# Cavia porcellus OXSR1 (Protein kinase domain-containing protein)

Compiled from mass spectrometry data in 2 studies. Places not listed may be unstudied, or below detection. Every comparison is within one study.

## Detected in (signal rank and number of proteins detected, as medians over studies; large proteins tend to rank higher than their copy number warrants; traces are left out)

  choroid [no. 1600 of 6700 (1 study)]
  sclera [no. 1700 of 6100 (1 study)]
  retina [no. 2700 of 6600 (1 study)]

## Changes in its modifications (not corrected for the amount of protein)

  S204 phosphorylation (XP_005008274.1): left ventricle free wall of guinea pig hearts | aortic constriction plus isoproterenol heart failure vs sham control | 1.4-fold higher (n=4)